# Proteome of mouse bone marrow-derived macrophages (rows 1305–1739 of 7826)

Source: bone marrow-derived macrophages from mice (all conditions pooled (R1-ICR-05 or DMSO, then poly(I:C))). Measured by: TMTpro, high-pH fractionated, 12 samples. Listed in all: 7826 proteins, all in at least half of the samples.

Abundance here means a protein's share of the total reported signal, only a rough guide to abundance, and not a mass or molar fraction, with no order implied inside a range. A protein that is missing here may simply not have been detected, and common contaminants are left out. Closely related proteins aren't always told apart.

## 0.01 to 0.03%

  Abca1
  Abcd1
  Abhd12
  Acaa1a
  Acbd3
  Acox1
  Acox3
  Actl6a
  Adam8
  Adnp
  Adsl
  Ahctf1
  Aip
  Ak2
  Akap9
  Aldh16a1
  Aldh4a1
  Alox5
  Alyref
  Anapc1
  Ankrd17
  Ankrd44
  Anks1a
  Anln
  Anxa11
  Apex1
  Apmap
  Apoe
  Arfgap2
  Arfgap3
  Arfip1
  Arhgap10
  Arid1a
  Arl8b
  Armc8
  As3mt
  Asah1
  Asns
  Ass1
  Atg3
  Atp2a3
  Atxn10
  Bag6
  Bltp3b
  Bmp2k
  Brox
  Btf3
  Calu
  Camk2d
  Capns1
  Card9
  Casp6
  Cbl
  Ccdc47
  Ccdc88a
  Cd14
  Cdc73
  Cemip2
  Cep131
  Cep55
  Chmp2b
  Clasp1
  Clcn7
  Clip2
  Cmpk2
  Cnn2
  Cnp
  Cnpy2
  Cnpy3
  Cog1
  Cog4
  Col1a2
  Coro2a
  Cox6b1
  Cox6c
  Cpt2
  Crat
  Crk
  Crnkl1
  Ctdp1
  Ctps1
  Ctps2
  Ctr9
  Ctsh
  Ctsl
  Cul5
  Cyb5a
  Dcps
  Ddx18
  Ddx39a
  Ddx41
  Decr1
  Dek
  Dhfr
  Dhrs7
  Dhx30
  Dkc1
  Dmxl1
  Dnajc2
  Dnajc9
  Dnttip2
  Dock1
  Dock4
  Dok2
  Dpp7
  Dync1li1
  Dync1li2
  Ebna1bp2
  Ech1
  Efl1
  Eif3f
  Eif3g
  Eif3h
  Eif3m
  Eif5a
  Elob
  Elp1
  Eml4
  Epb41l1
  Ercc6l
  Erlin2
  Ero1a
  Etf1
  Exoc1
  Exoc2
  Exoc3
  Exoc7
  Faf1
  Far1
  Fcho2
  Fhod1
  Fkbp2
  Fkbp3
  Fkbp8
  Flot2
  Fndc3a
  Fscn1
  Ftsj3
  Galk1
  Galk2
  Gatad2a
  Gatm
  Gemin5
  Get3
  Gfm1
  Gga1
  Git2
  Gls
  Gmds
  Gnl3
  Gpx4
  Gtf2b
  Gtf2i
  Gtf3c1
  Gtpbp1
  H1-0
  H2-D1
  H2ac20
  Hars2
  Hck
  Hdac1
  Hdgf
  Hdgfl2
  Hgs
  Hmgcl
  Hnrnph1
  Hnrnph2
  Hsd17b10
  Hspg2
  Idi1
  Ifit1
  Ikbkb
  Il16
  Ilf2
  Incenp
  Inpp5b
  Ints1
  Ipo9
  Iqsec1
  Ist1
  Itpr1
  Jpt2
  Kcnab2
  Kctd12
  Kif16b
  Kif1b
  Kif23
  Kif3a
  Kif4
  Kifc1
  Klc1
  Kntc1
  Kpna2
  Lactb
  Larp4b
  Lrrc40
  Lrrfip2
  Lss
  Ltn1
  Lyst
  Mad1l1
  Man2b2
  Manba
  Manf
  Map2k2
  Map4k4
  Mapk3
  Marcks
  Mcmbp
  Metap2
  Mia2
  Mlkl
  Mogs
  Mtarc2
  Mtmr6
  Myef2
  Myg1
  Naa50
  Ncaph
  Ncstn
  Ndufa10
  Ndufa4
  Ndufs3
  Nedd8
  Nisch
  Nme2
  Nmi
  Nop14
  Nop2
  Nop58
  Nrp1
  Nsfl1c
  Nt5c
  Nt5c2
  Nudt21
  Nufip2
  Nup107
  Nup160
  Nup50
  Nup54
  Nup88
  Nxf1
  Ogfr
  Osbp
  Otub1
  Pacs1
  Padi4
  Papss1
  Pccb
  Pcm1
  Pdhb
  Pea15
  Peak1
  Pes1
  Pgls
  Pgm3
  Pik3r1
  Pitpnb
  Plbd2
  Plcl2
  Pld4
  Plod1
  Plxnc1
  Pmm2
  Polr1a
  Ppa1
  Ppig
  Ppil1
  Ppp1r10
  Ppp1r12c
  Ppp1r9b
  Ppp6c
  Ppwd1
  Prcp
  Prdx3
  Prdx4
  Prkaca
  Prmt1
  Prrc2a
  Psmd14
  Psmd5
  Psmd7
  Psme3
  Psme4
  Pspc1
  Pstpip1
  Pstpip2
  Ptbp3
  Ptma
  Ptpa
  Ptpn1
  Puf60
  Pura
  Qdpr
  Rab1b
  Rab6a
  Rab8b
  Rabep2
  Rad23b
  Rae1
  Rap1b
  Rbbp6
  Rbm22
  Rbm26
  Rbm47
  Rbmxl1
  Rdh11
  Rftn1
  Rhog
  Ripk1
  Rnf20
  Rnmt
  Rpl14
  Rpl18
  Rpl27a
  Rpl29
  Rps21
  Rragc
  Rrm2
  Rrp12
  Rsl1d1
  Rtf1
  Ruvbl1
  S100a10
  S100a13
  Safb2
  Samm50
  Scamp1
  Scyl1
  Sdcbp
  Sec11a
  Seh1l
  Sfxn1
  Sipa1
  Sirt2
  Slc6a6
  Slco4a1
  Slmap
  Smap
  Smarca4
  Smarce1
  Smc6
  Sms
  Smu1
  Snrpa1
  Snrpd2
  Snx30
  Snx4
  Snx8
  Sord
  Spart
  Spcs2
  Spg11
  Srm
  Srprb
  Srsf2
  Srsf5
  Srsf6
  Stag1
  Stag2
  Stat2
  Stim1
  Stoml2
  Strap
  Stub1
  Stx7
  Sympk
  Syne3
  Synrg
  Tacc1
  Tax1bp1
  Tbc1d2b
  Tbc1d9b
  Tcea1
  Tecpr1
  Tep1
  Tgm2
  Themis2
  Thoc5
  Thumpd1
  Tjp2
  Tlr13
  Tm9sf4
  Tmed10
  Tmed9
  Tmem214
  Tmem38b
  Tmem43
  Tmf1
  Tmsb10
  Tmx1
  Tnpo1
  Tnpo3
  Tns3
  Tpd52l2
  Trim21
  Trio
  Triobp
  Tsn
  Tsnax
  Ttll12
  Tuba4a
  Twf1
  Txlna
  Txndc5
  Txnl1
  Uba3
  Ube2m
  Ube2n
  Ubr2
  Ufd1
  Ugdh
  Unc45a
  Upf2
  Uqcrb
  Vbp1
  Vps13a
  Vps29
  Vps36
  Vps41
  Vps51
  Vps53
  Vrk1
  Wbp2
  Wdr33
  Wdr43
  Wdr7
  Wdr82
  Wipf1
  Xpo5
  Xpo7
  Yme1l1
  Zc3h15
  Zfyve26
  Zyx